Mus musculus Psma5 (Proteasome subunit alpha type-5) (entries 1 to 272 of 545)

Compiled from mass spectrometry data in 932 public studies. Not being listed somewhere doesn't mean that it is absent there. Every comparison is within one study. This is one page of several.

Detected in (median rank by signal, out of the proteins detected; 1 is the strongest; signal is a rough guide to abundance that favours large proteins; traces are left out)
- oocytes and preimplantation embryos | rank 130 of 2600 (1 study)
- iKras PDAC cells | rank 180 of 5100 (1 study)
- spleen T cells | rank 150 of 3300 (1 study)
- neuroblastoma tumor | rank 250 of 8200 (2 studies, 240 to 260)
- activated splenocytes | rank 200 of 5000 (1 study)
- Neuro-2a cells | rank 210 of 5200 (4 studies, 180 to 660)
- RAW264.7 cells (Mus musculus with Streptococcus suis) | rank 160 of 2800 (1 study)
- cortical cultures (Mus musculus with Human alphaherpesvirus 1) | rank 200 of 4100 (1 study)
- Hepa 1-6 cells | rank 250 of 6100 (2 studies, 210 to 290)
- immortalized macrophages | rank 190 of 3400 (2 studies, 86 to 290)
- marginal zone B cells | rank 230 of 4900 (1 study)
- splenic marginal zone B cells | rank 230 of 4900 (1 study)
- thymus | rank 290 of 7800 (3 studies, 250 to 360)
- pancreatic epithelial cells | rank 240 of 5400 (1 study)
- BV-2 cells | rank 260 of 6000 (5 studies, 95 to 590)
- spermatocytes | rank 280 of 7000 (1 study)
- Hoxb8 progenitor cells | rank 240 of 4800 (1 study)
- spinal cord macrophages | rank 320 of 8400 (1 study)
- splenic red pulp macrophages | rank 280 of 6400 (1 study)
- CD4+ T cells | rank 280 of 6100 (9 studies, middle half 250 to 610)
- round spermatids | rank 280 of 6100 (2 studies)
- lung adenocarcinoma cells | rank 270 of 5500 (1 study)
- pre-B cells | rank 200 of 3000 (2 studies, 75 to 330)
- activated T cells | rank 180 of 2300 (1 study)
- blood progenitor cells | rank 340 of 8300 (1 study)
- GT1-7 cells | rank 230 of 3700 (1 study)
- Ba/F3 cells | rank 260 of 4900 (3 studies, 140 to 320)
- AML cells | rank 290 of 5600 (1 study)
- natural killer cells | rank 260 of 4600 (2 studies, 260 to 270)
- CGR8 cells | rank 310 of 6000 (1 study)
- cortical neurons (Mus musculus with West Nile virus) | rank 290 of 4800 (1 study)
- preCFU-E bone marrow progenitors | rank 280 of 4400 (1 study)
- cortical thymic epithelial cells | rank 230 of 2900 (1 study)
- small cell lung cancer cells | rank 320 of 5700 (1 study)
- neocortex | rank 310 of 5100 (1 study)
- MutuDC cells | rank 340 of 6400 (1 study)
- peritoneal macrophages | rank 360 of 6800 (1 study)
- sperm | rank 280 of 4200 (3 studies, 200 to 710)
- bone marrow stromal cells | rank 120 of 800 (1 study)
- midbrain | rank 310 of 5100 (1 study)
- NCU10K cells | rank 280 of 3600 (1 study)
- pluripotent stem cells | rank 390 of 7000 (1 study)
- MIN6 cells | rank 350 of 5600 (2 studies, 240 to 460)
- bone marrow pro/pre-B cells | rank 310 of 4200 (1 study)
- Pfa1 cells | rank 310 of 4100 (1 study)
- hepatoma cells | rank 450 of 8600 (1 study)
- hematopoietic progenitor cells | rank 390 of 6600 (1 study)
- gonadal adipose tissue | rank 390 of 6400 (1 study)
- pericytes | rank 350 of 5000 (1 study)
- LM3 cells | rank 370 of 5800 (1 study)
- forearm bone | rank 390 of 6400 (1 study)
- calvarial osteoblasts | rank 350 of 4800 (1 study)
- microglia | rank 370 of 5600 (10 studies, middle half 310 to 400)
- preMegE bone marrow progenitors | rank 330 of 4200 (1 study)
- lens fiber cells | rank 240 of 2300 (1 study)
- BMA3.1A7 cells | rank 380 of 5500 (1 study)
- immortalized bone marrow-derived macrophages | rank 340 of 4400 (5 studies, 210 to 740)
- bEnd.3 cells | rank 380 of 5300 (2 studies, 300 to 460)
- Hoxb8-derived macrophages | rank 370 of 5100 (2 studies, 280 to 470)
- peritoneal mast cells | rank 360 of 4700 (1 study)
- MPC3 cells | rank 270 of 2500 (1 study)
- renal proximal tubule cells | rank 240 of 2000 (1 study)
- cerebral microvessels | rank 260 of 2300 (1 study)
- C2C12 cells | rank 420 of 6100 (2 studies, 350 to 480)
- embryonic cerebral cortex | rank 420 of 6200 (2 studies, 380 to 460)
- lymph node T cells | rank 450 of 7000 (1 study)
- CD8+ T cells | rank 430 of 6500 (15 studies, middle half 290 to 520)
- cortico-hippocampal neurons | rank 330 of 3800 (1 study)
- large intestine | rank 460 of 7300 (1 study)
- head | rank 410 of 5800 (1 study)
- pancreatic cancer cells | rank 470 of 7100 (1 study)
- seminal vesicle | rank 130 of 560 (1 study)
- IMG microglial cells | rank 490 of 7700 (2 studies, 220 to 760)
- mini-oocytes | rank 440 of 6000 (1 study)
- Pfa1 embryonic fibroblasts | rank 250 of 1900 (1 study)
- prostate | rank 320 of 3100 (2 studies)
- cardiac outflow tract | rank 460 of 6200 (1 study)
- small intestine | rank 410 of 5200 (3 studies, 160 to 650)
- T-cell blasts | rank 370 of 4100 (1 study)
- embryonic fibroblasts | rank 400 of 4800 (26 studies, middle half 290 to 550)
- pancreatic beta cells | rank 300 of 2700 (2 studies, 300 to 310)
- astrocytes | rank 480 of 6800 (2 studies, 350 to 610)
- RIL-175 cells | rank 260 of 1900 (1 study)
- CT26 cells | rank 270 of 2100 (1 study)
- cortical neurons | rank 410 of 4900 (9 studies, middle half 330 to 670)
- dorsal root ganglion | rank 520 of 7900 (3 studies, 330 to 1100)
- C2C12 myotubes | rank 360 of 3700 (4 studies, 200 to 520)
- ovary | rank 500 of 6900 (2 studies, 460 to 540)
- macrophages | rank 450 of 5500 (2 studies, 370 to 520)
- T cells | rank 430 of 5100 (4 studies, 310 to 580)
- C2C12 myoblasts | rank 250 of 1700 (1 study)
- Hoxb8-derived neutrophils | rank 380 of 3900 (1 study)
- activated B cells | rank 540 of 7800 (2 studies, 430 to 660)
- pancreatic islets | rank 460 of 5500 (7 studies, 260 to 810)
- testis | rank 440 of 5200 (9 studies, middle half 270 to 630)
- embryonic stem cells | rank 440 of 4900 (26 studies, middle half 300 to 530)
- spermatogonia | rank 480 of 5900 (2 studies, 250 to 700)
- retinal progenitor cells | rank 430 of 4700 (1 study)
- spleen | rank 480 of 6100 (13 studies, middle half 330 to 800)
- nucleus pulposus | rank 410 of 4300 (1 study)
- J774A.1 cells | rank 480 of 5900 (1 study)
- peritoneal exudate cells | rank 430 of 4700 (1 study)
- pelvis | rank 490 of 6100 (1 study)
- cytotoxic T cells | rank 520 of 6600 (5 studies, 180 to 550)
- mast cells | rank 520 of 6600 (1 study)
- inhibitory forebrain neurons | rank 390 of 3800 (1 study)
- pancreatic cancer organoids | rank 460 of 5100 (1 study)
- blastocyst | rank 410 of 4200 (5 studies, 250 to 840)
- RAW264.7 cells | rank 400 of 3800 (6 studies, 240 to 1700)
- calvaria | rank 440 of 4600 (1 study)
- alveolar macrophages | rank 410 of 4000 (1 study)
- bone marrow-derived dendritic cells | rank 350 of 2900 (2 studies, 220 to 470)
- AML12 cells | rank 420 of 4100 (3 studies, 250 to 560)
- MEF cells | rank 470 of 5100 (1 study)
- LSK hematopoietic stem and progenitor cells | rank 260 of 1500 (1 study)
- granulosa cells | rank 370 of 3200 (1 study)
- tenocytes | rank 520 of 6200 (1 study)
- cortical cultures | rank 340 of 2700 (2 studies, 210 to 470)
- preosteoclasts | rank 500 of 5600 (1 study)
- neural retina | rank 530 of 6200 (2 studies, 430 to 630)
- cultured microglia | rank 560 of 7000 (1 study)
- full-grown oocytes | rank 380 of 3200 (2 studies, 300 to 460)
- hepatocytes | rank 420 of 3900 (5 studies, 270 to 1200)
- Renca cells | rank 210 of 920 (1 study)
- mIMCD-3 cells | rank 490 of 5100 (2 studies, 390 to 600)
- olfactory bulb | rank 420 of 3600 (3 studies, 370 to 620)
- peripheral nerve | rank 380 of 2900 (1 study)
- somites | rank 610 of 7500 (1 study)
- paw skin | rank 590 of 6900 (2 studies, 530 to 640)
- primary myoblasts | rank 500 of 5000 (2 studies, 470 to 530)
- embryo | rank 520 of 5400 (2 studies, 480 to 560)
- bone marrow-derived macrophages (Mus musculus with Mycobacterium avium) | rank 330 of 2100 (1 study)
- naive CD8+ T cells | rank 500 of 4700 (2 studies, 310 to 680)
- anterior presomitic mesoderm | rank 630 of 7500 (1 study)
- neural stem cells | rank 430 of 3600 (4 studies, 320 to 830)
- dentate gyrus granule cell layer | rank 450 of 3700 (1 study)
- bone marrow neutrophils | rank 460 of 3700 (4 studies, 260 to 800)
- subcutaneous white adipose tissue | rank 590 of 6100 (3 studies, 410 to 790)
- splenic CD4+ T cells | rank 310 of 1700 (1 study)
- posterior presomitic mesoderm | rank 660 of 7400 (1 study)
- Th2 cells | rank 650 of 7200 (2 studies, 230 to 1100)
- sciatic nerve | rank 570 of 5500 (6 studies, 350 to 830)
- kidney glomerulus | rank 720 of 8800 (1 study)
- bone marrow-derived macrophages | rank 460 of 3600 (13 studies, middle half 350 to 550)
- E0771 cells | rank 600 of 6000 (1 study)
- rectus femoris muscle | rank 400 of 2700 (1 study)
- neural progenitor cells | rank 380 of 2400 (3 studies, 340 to 580)
- hippocampal neurons | rank 670 of 7300 (2 studies, 520 to 820)
- monocytic MDSCs | rank 340 of 1900 (1 study)
- gastruloids | rank 560 of 5000 (1 study)
- femur | rank 490 of 3700 (2 studies, 400 to 570)
- bone marrow-derived dendritic cells (Mus musculus with Murine coronavirus) | rank 400 of 2600 (1 study)
- cochlea | rank 290 of 1300 (1 study)
- glomeruli | rank 800 of 9700 (1 study)
- muscle stem cells | rank 620 of 5900 (2 studies, 380 to 860)
- NIH-3T3 cells | rank 530 of 4300 (9 studies, middle half 380 to 580)
- jejunum | rank 550 of 4500 (4 studies, 140 to 760)
- tail tendon | rank 390 of 2300 (1 study)
- brainstem | rank 570 of 5000 (2 studies, 550 to 590)
- bloodstream-form parasites (Trypanosoma brucei brucei with Mus musculus) | rank 600 of 5300 (1 study)
- germinal vesicle oocytes | rank 500 of 3800 (2 studies, 400 to 600)
- lung tumor | rank 580 of 5000 (2 studies, 570 to 590)
- mammary tumor cells | rank 430 of 2800 (2 studies, 180 to 680)
- frontal cortex | rank 540 of 4200 (3 studies, 460 to 570)
- ML-1 cells | rank 690 of 7000 (1 study)
- γδT17 cells | rank 640 of 6100 (1 study)
- lung fibroblasts | rank 700 of 7100 (1 study)
- forepaw | rank 490 of 3500 (1 study)
- lens | rank 460 of 3100 (2 studies, 450 to 470)
- hippocampal CA pyramidal cell layer | rank 510 of 3800 (1 study)
- colonic mucus | rank 330 of 1500 (1 study)
- retina | rank 520 of 3800 (12 studies, middle half 440 to 700)
- podocytes | rank 620 of 5500 (2 studies, 610 to 640)
- fibroblasts | rank 680 of 6400 (2 studies, 400 to 960)
- embryo head | rank 730 of 7400 (1 study)
- colon | rank 490 of 3300 (12 studies, middle half 440 to 650)
- primary neurons | rank 610 of 5000 (2 studies, 520 to 700)
- back skin | rank 520 of 3600 (1 study)
- bone marrow | rank 450 of 2600 (5 studies, 250 to 920)
- skeletal muscle endothelial cells | rank 250 of 810 (1 study)
- 1-cell embryo | rank 390 of 2000 (2 studies, 350 to 430)
- hypothalamus | rank 550 of 3900 (9 studies, middle half 400 to 730)
- lung | rank 630 of 5000 (21 studies, middle half 530 to 720)
- fetal liver HSPCs | rank 550 of 3800 (1 study)
- intestine | rank 700 of 6000 (4 studies, 220 to 780)
- synovial fluid | rank 400 of 2000 (1 study)
- spinal cord | rank 520 of 3300 (5 studies, 370 to 640)
- gonadal white adipocytes | rank 790 of 7600 (1 study)
- cardiomyocytes | rank 680 of 5500 (3 studies, 660 to 1200)
- adipose tissue | rank 740 of 6500 (1 study)
- lung tumor-derived cells | rank 390 of 1800 (1 study)
- liver sinusoidal endothelial cells | rank 740 of 6500 (1 study)
- B16 cells | rank 690 of 5600 (1 study)
- leukemia stem cells | rank 720 of 6100 (2 studies, 540 to 900)
- ventral tegmental area | rank 530 of 3200 (1 study)
- cultured hippocampal neurons | rank 620 of 4400 (1 study)
- lung endothelial cells | rank 280 of 900 (1 study)
- brain interstitial fluid | rank 210 of 510 (1 study)
- stomach | rank 820 of 7700 (3 studies, 650 to 1200)
- 2-cell embryo | rank 410 of 1800 (2 studies, 370 to 440)
- 4-cell embryo | rank 430 of 2000 (3 studies, 400 to 640)
- diaphragm | rank 750 of 6100 (1 study)
- liver-recruited macrophages | rank 650 of 4600 (1 study)
- epididymal white adipose tissue | rank 670 of 4800 (5 studies, 380 to 880)
- cecum | rank 630 of 4200 (1 study)
- cerebellum | rank 580 of 3600 (11 studies, middle half 520 to 920)
- liver | rank 650 of 4500 (95 studies, middle half 540 to 790)
- spinal cord neural stem cells | rank 710 of 5400 (1 study)
- bronchoalveolar lavage fluid | rank 320 of 1100 (3 studies, 140 to 750)
- reprogrammed hepatocytes | rank 610 of 3800 (1 study)
- gonadal white adipose tissue | rank 320 of 1000 (1 study)
- intestinal organoids | rank 670 of 4600 (3 studies, 330 to 740)
- cortical projection neurons | rank 370 of 1400 (1 study)
- primary hepatocytes | rank 690 of 4900 (2 studies, 300 to 1100)
- muscle | rank 590 of 3500 (2 studies, 560 to 610)
- kidney medullary cells | rank 640 of 4200 (1 study)
- hippocampus | rank 640 of 4100 (46 studies, middle half 570 to 880)
- cortex | rank 500 of 2500 (5 studies, 300 to 630)
- cerebral cortex | rank 670 of 4400 (16 studies, middle half 510 to 800)
- osteoclasts | rank 590 of 3400 (1 study)
- kidney abscess (Mus musculus with Staphylococcus aureus) | rank 470 of 2100 (1 study)
- hippocampal slice culture | rank 430 of 1800 (1 study)
- lung neutrophils | rank 650 of 4000 (2 studies, 160 to 1100)
- intestinal epithelial cells | rank 880 of 7300 (1 study)
- hippocampal graft (Homo sapiens with Mus musculus) | rank 900 of 7600 (1 study)
- skin fibroblasts | rank 760 of 5400 (1 study)
- tibialis anterior muscle | rank 460 of 1900 (4 studies, 370 to 980)
- CLU177 cells | rank 680 of 4100 (1 study)
- aorta | rank 560 of 2800 (6 studies, 300 to 680)
- blood plasma | rank 270 of 630 (12 studies, middle half 240 to 310)
- skin | rank 550 of 2600 (4 studies, 480 to 640)
- cancer-associated fibroblasts | rank 800 of 5500 (1 study)
- left ventricle | rank 730 of 4600 (7 studies, 180 to 1400)
- saliva | rank 570 of 2700 (1 study)
- colon tuft cells | rank 310 of 830 (1 study)
- distal colon | rank 840 of 6000 (1 study)
- metaphase II oocytes | rank 440 of 1600 (1 study)
- pancreas | rank 940 of 7400 (2 studies, 800 to 1100)
- striatum | rank 750 of 4700 (11 studies, middle half 560 to 980)
- MII oocytes | rank 790 of 5200 (3 studies, 310 to 1200)
- ascites | rank 430 of 1500 (2 studies, 380 to 480)
- suprachiasmatic nucleus | rank 430 of 1500 (1 study)
- forebrain excitatory neurons | rank 770 of 4700 (1 study)
- brain | rank 750 of 4400 (43 studies, middle half 560 to 1000)
- brown adipose tissue | rank 740 of 4300 (11 studies, middle half 670 to 880)
- hematopoietic stem cells | rank 800 of 5100 (2 studies, 270 to 1300)
- LLC cells | rank 830 of 5500 (1 study)
- small intestine epithelium | rank 740 of 4200 (2 studies, 720 to 750)
- oocytes | rank 510 of 2000 (8 studies, middle half 360 to 890)
- right ventricle | rank 790 of 4800 (4 studies, 510 to 980)
- morula | rank 570 of 2400 (4 studies, 390 to 850)
- TtT/GF cells | rank 510 of 2000 (1 study)
- spleen B cells | rank 890 of 5900 (2 studies, 580 to 1200)
- glomerular endothelial cells | rank 740 of 4000 (1 study)
- mesangial cells | rank 690 of 3500 (1 study)
- blood basophils | rank 710 of 3700 (1 study)
- late 1-cell embryo | rank 850 of 5200 (2 studies, 610 to 1100)
- kidney (Mus musculus with Mouse kidney parvovirus) | rank 540 of 2100 (1 study)
- blood serum | rank 340 of 840 (3 studies, 300 to 360)
- proximal colon | rank 910 of 5900 (1 study)
- thalamus | rank 860 of 5200 (2 studies, 640 to 1100)
- kidney tubules | rank 940 of 6100 (2 studies, 740 to 1100)
- corpus callosum | rank 870 of 5100 (2 studies, 780 to 960)
- heart infarct border zone | rank 660 of 2900 (1 study)
- colon secretory progenitor cells | rank 410 of 1100 (1 study)
- tear fluid | rank 440 of 1300 (2 studies, 380 to 500)
- prefrontal cortex | rank 930 of 5600 (4 studies, 620 to 1400)
- colon crypt stem cells | rank 500 of 1600 (1 study)
- Y1 cells | rank 730 of 3400 (1 study)
- skeletal muscle | rank 720 of 3200 (16 studies, middle half 650 to 800)
- kidney | rank 880 of 4800 (26 studies, middle half 680 to 1100)
- subcutaneous adipose tissue | rank 1000 of 6200 (2 studies, 340 to 1700)